# RNH1 – Ribonuclease inhibitor, Sus scrofa

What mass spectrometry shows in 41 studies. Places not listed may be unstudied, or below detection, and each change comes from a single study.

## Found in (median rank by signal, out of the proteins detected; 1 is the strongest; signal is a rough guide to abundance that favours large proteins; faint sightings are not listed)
* pancreatic ductal organoids — #180 of 8300 (1 study)
* IPEC-J2 cells — #97 of 2000 (1 study)
* IPEC-J2 cells (Sus scrofa with Salmonella enterica) — #110 of 2100 (1 study)
* airway leukocytes — #150 of 2400 (1 study)
* muscle satellite cells — #200 of 2700 (1 study)
* adenohypophysis — #210 of 2600 (1 study)
* cerebral cortex — #320 of 4600 (1 study)
* jejunum (Sus scrofa domesticus with Porcine epidemic diarrhea virus) — #180 of 1300 (1 study)
* caudate nucleus — #360 of 5100 (1 study)
* longissimus dorsi muscle — #380 of 5100 (1 study)
* lung lower lobe — #320 of 3200 (1 study)
* lung upper lobe — #340 of 2900 (1 study)
* heart — #230 of 1400 (1 study)
* jejunum — #250 of 1300 (1 study)
* lung — #480 of 4600 (1 study)
* artery — #330 of 2100 (1 study)
* vocal fold — #290 of 1600 (1 study)
* endometrium — #520 of 5100 (1 study)
* pancreas — #640 of 6500 (2 studies, 600 to 680)
* triceps brachii muscle — #250 of 950 (1 study)
* lung — #540 of 4200 (2 studies, 270 to 800)
* skeletal muscle — #350 of 1800 (4 studies, 210 to 530)
* kidney — #490 of 3300 (1 study)
* biceps femoris muscle — #270 of 910 (1 study)
* heart left ventricle — #450 of 2400 (2 studies, 390 to 520)
* liver — #380 of 1500 (1 study)
* heart — #420 of 1700 (3 studies, 370 to 760)
* skeletal muscle (thigh) — #420 of 1700 (1 study)
* liver — #640 of 3700 (2 studies, 600 to 670)
* skeletal muscle (upper arm) — #420 of 1600 (1 study)
* breast — #510 of 2200 (1 study)
* fermented sausage (Sus scrofa with Lactococcus lactis) — #510 of 1900 (1 study)
* granulosa cells — #710 of 3700 (2 studies, 280 to 1100)
* anterior pituitary cells — #960 of 6400 (1 study)
* distal colon — #800 of 3200 (1 study)
* peripheral blood mononuclear cells — #790 of 2800 (1 study)
* skeletal muscle — #420 of 780 (1 study)
* retina — #420 of 630 (2 studies, 390 to 450)
* blood plasma — #550 of 1000 (1 study)
* stomach pylorus — #1100 of 3000 (1 study)
* cecum — #1200 of 3500 (1 study)
* proximal colon — #1200 of 3500 (1 study)
* small intestine submucosa — #780 of 1300 (1 study)
* jejunum — #1300 of 3500 (1 study)
* sperm — #970 of 1800 (1 study)
* ileum — #1300 of 3300 (1 study)
* oocytes — #1000 of 1700 (1 study)

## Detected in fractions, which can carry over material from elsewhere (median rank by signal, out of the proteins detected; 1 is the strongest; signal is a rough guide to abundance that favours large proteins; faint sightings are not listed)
* kidney, cytosol — #77 of 1600 (1 study)
* artery, decellularized extracellular matrix — #330 of 2400 (1 study)
* seminal plasma, extracellular vesicles — #320 of 1800 (1 study)
* liver, cytosol — #330 of 1300 (1 study)

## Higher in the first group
* blood plasma of female Yorkshire pigs depleted of abundant proteins, 36 h into the experiment; abdominal sepsis with early APRV vs sham laparotomy: 3.2x (n=4)
* longissimus dorsi muscle of small-body Lijiang pigs; 6 months vs 0 months old, small-body Lijiang pigs: 1.6x (n=3)
* skeletal muscle of domestic pigs; DMD exon 52 deletion vs wild type, younger than 1 week: 2x (n=4)
* skeletal muscle of domestic pigs; DMD exon 52 deletion vs wild type, 4 months old: 5.5x (n=4)